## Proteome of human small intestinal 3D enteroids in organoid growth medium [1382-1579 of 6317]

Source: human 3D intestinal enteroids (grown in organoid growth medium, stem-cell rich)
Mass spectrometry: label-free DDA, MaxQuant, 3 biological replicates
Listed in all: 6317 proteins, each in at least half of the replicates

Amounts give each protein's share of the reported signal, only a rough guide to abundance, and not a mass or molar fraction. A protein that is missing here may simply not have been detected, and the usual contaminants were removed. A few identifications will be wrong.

PYM1: 94 ppm; FBXO2: 94 ppm; PTGR1: 93 ppm; HIP1R: 93 ppm; KIAA1217: 93 ppm; UMPS: 93 ppm; GRB7: 93 ppm; PPAT: 93 ppm; GDI1: 93 ppm; GNS: 93 ppm; SRPRA: 93 ppm; SACM1L: 92 ppm; CD59: 92 ppm; UGT8: 92 ppm; PABPN1: 92 ppm; LRRC1: 92 ppm; TCIRG1: 92 ppm.
U2SURP: 92 ppm; MUC1: 92 ppm; LRPAP1: 92 ppm; ATP6V0D1: 92 ppm; SNTB1: 92 ppm; EIF1AX/EIF1AY: 92 ppm; HGS: 92 ppm; DTYMK: 91 ppm; SMARCC2: 91 ppm; SGPL1: 91 ppm; SUN2: 91 ppm; CISD1: 91 ppm; SLC25A4: 91 ppm; VPS29: 91 ppm; SPINT1: 91 ppm; SYPL1: 91 ppm; CARM1: 91 ppm.
HTT: 91 ppm; VWA8: 91 ppm; AGK: 91 ppm; TSFM: 91 ppm; PDLIM5: 91 ppm; CD70: 90 ppm; MAP2K2: 90 ppm; H2AC6/H2AC14/H2AC12/…: 90 ppm; HDAC1: 89 ppm; STK26: 89 ppm; VPS4B: 89 ppm; RAB18: 89 ppm; TARS2: 89 ppm; RBM4/RBM4B: 89 ppm; QPRT: 88 ppm; PIGS: 88 ppm; CARHSP1: 88 ppm.
PUDP: 88 ppm; FECH: 88 ppm; IST1: 88 ppm; PFKFB2: 87 ppm; DDRGK1: 87 ppm; NDUFA10: 87 ppm; BPNT1: 87 ppm; SPR: 87 ppm; TPP1: 87 ppm; RBP1: 87 ppm; TBXAS1: 87 ppm; ECI1: 86 ppm; LACTB2: 86 ppm; TAPBP: 86 ppm; PDS5B: 86 ppm; HSD17B2: 86 ppm; NAPA: 86 ppm.
FHL2: 86 ppm; IGF2BP3: 86 ppm; EHHADH: 86 ppm; UCHL3: 86 ppm; GBF1: 85 ppm; SORD: 85 ppm; LSR: 85 ppm; GSTM2: 85 ppm; ARPC5: 85 ppm; CUL3: 85 ppm; PTCD3: 85 ppm; EPB41L1: 85 ppm; GMPPB: 85 ppm; HINT2: 85 ppm; NOP2: 85 ppm; TOMM6: 85 ppm; TOMM40: 85 ppm.
IRF2BP2: 85 ppm; SRI: 85 ppm; PCCA: 85 ppm; WASF2: 85 ppm; TPMT: 84 ppm; MSH2: 84 ppm; ARPC1B: 84 ppm; QSOX1: 84 ppm; GNPDA1: 84 ppm; PPP5C: 84 ppm; SLC67A1: 84 ppm; SUB1: 84 ppm; CORO7: 84 ppm; CDC5L: 84 ppm; EDC4: 84 ppm; RETSAT: 84 ppm; CTSZ: 84 ppm.
GFUS: 84 ppm; RBM8A: 84 ppm; ZYX: 83 ppm; TESC: 83 ppm; RAD23A: 83 ppm; CCAR1: 83 ppm; DNAJC3: 83 ppm; TP53BP1: 83 ppm; MESD: 83 ppm; SLC16A3: 83 ppm; HCFC1: 82 ppm; HMOX2: 82 ppm; GTPBP4: 82 ppm; PGRMC2: 82 ppm; ISOC2: 82 ppm; APP: 82 ppm; NOLC1: 82 ppm.
PRPF6: 82 ppm; ELOB: 82 ppm; OCIAD1: 81 ppm; GNPNAT1: 81 ppm; SRSF6: 81 ppm; SEC61B: 81 ppm; DNAJA1: 81 ppm; GLDC: 81 ppm; CORO2A: 81 ppm; PEPD: 81 ppm; NDUFA6: 81 ppm; DOCK7: 81 ppm; ADK: 81 ppm; SNRNP40: 81 ppm; KLC1: 80 ppm; FKBP8: 80 ppm; PABPC4: 80 ppm.
SRP54: 80 ppm; MYO1E: 80 ppm; BDH1: 80 ppm; SPAG9: 80 ppm; DBNL: 80 ppm; FAM98B: 80 ppm; MCTS1/MCTS2: 80 ppm; CRK: 80 ppm; UTRN: 80 ppm; ARHGAP18: 80 ppm; LPCAT4: 80 ppm; BRIX1: 80 ppm; MRPS22: 80 ppm; TM9SF4: 79 ppm; LPCAT2: 79 ppm; SAR1B: 79 ppm; SLC1A5: 79 ppm.
EDF1: 79 ppm; LCP1: 79 ppm; CTSA: 79 ppm; ARRB1: 79 ppm; FAM3C: 78 ppm; PPCS: 78 ppm; PRPF40A: 78 ppm; CLTB: 78 ppm; SEC16A: 78 ppm; GOLGA2: 78 ppm; SNX1: 78 ppm; NT5C2: 78 ppm; TOMM22: 78 ppm; DNAJC10: 78 ppm; GRB2: 78 ppm; SH3GL1: 78 ppm; COX6C: 78 ppm.
COL4A2: 77 ppm; DCTPP1: 77 ppm; ACTL6A: 77 ppm; BZW2: 77 ppm; NUP133: 77 ppm; MRPS27: 77 ppm; HID1: 77 ppm; ASL: 77 ppm; COX7A2: 76 ppm; BAIAP2L1: 76 ppm; PFN2: 76 ppm; MTX2: 76 ppm; ELOC: 76 ppm; LCN2: 76 ppm; GMPPA: 76 ppm; NDUFA5: 76 ppm; PPM1G: 76 ppm.
TOP2B: 76 ppm; FKBP2: 76 ppm; NT5C: 76 ppm; TMX1: 75 ppm; SEC14L2: 75 ppm; LPCAT3: 75 ppm; GIPC1: 75 ppm; RABGAP1: 75 ppm; TUBG1/TUBG2: 75 ppm; PELP1: 75 ppm; MPI: 75 ppm.